## Tc00.1047053511807.50 – Uncharacterized protein, Trypanosoma cruzi

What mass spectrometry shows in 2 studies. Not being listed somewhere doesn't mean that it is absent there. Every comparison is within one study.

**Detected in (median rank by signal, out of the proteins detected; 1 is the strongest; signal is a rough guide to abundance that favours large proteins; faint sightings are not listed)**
  cultured cells (Trypanosoma cruzi with Rattus norvegicus)	#1700 of 3100 (1 study)
  epimastigotes	#4900 of 7500 (1 study)

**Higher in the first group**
  amastigotes vs epimastigotes [Trypanosoma cruzi Sylvio X10 amastigotes purified from infected H9-C2 cardiomyocyte cultures vs Trypanosoma cruzi Sylvio X10 epimastigotes from axenic culture]: 1.7× (n=4)

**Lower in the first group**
  metacyclic trypomastigotes vs epimastigotes [Trypanosoma cruzi Sylvio X10 metacyclic trypomastigotes purified from culture vs Trypanosoma cruzi Sylvio X10 epimastigotes from axenic culture]: 1.4× (n=4)
  cell-derived trypomastigotes vs epimastigotes [Trypanosoma cruzi Sylvio X10 cell culture-derived trypomastigotes from infected H9-C2 cardiomyocyte cultures vs Trypanosoma cruzi Sylvio X10 epimastigotes from axenic culture]: 1.7× (n=4)